Bacteroides thetaiotaomicron 3-methyl-2-oxobutanoate hydroxymethyltransferase (panB)

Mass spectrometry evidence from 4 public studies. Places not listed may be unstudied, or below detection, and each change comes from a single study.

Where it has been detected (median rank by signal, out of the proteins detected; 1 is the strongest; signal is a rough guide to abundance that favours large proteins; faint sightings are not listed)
• cultured cells — #530 of 1900 (4 studies, 450 to 620)
• cultured cells (Bacteroides thetaiotaomicron with Agathobacter rectalis) — #560 of 2000 (1 study)

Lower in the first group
• whole cells of Bacteroides thetaiotaomicron VPI-5482 | rokA (glucokinase) deletion vs wild type | 2.1× (n=5)
• whole cells of Bacteroides thetaiotaomicron VPI-5482 | rokA deletion in ppGpp0 background vs ppGpp0 alone | 2× (n=6)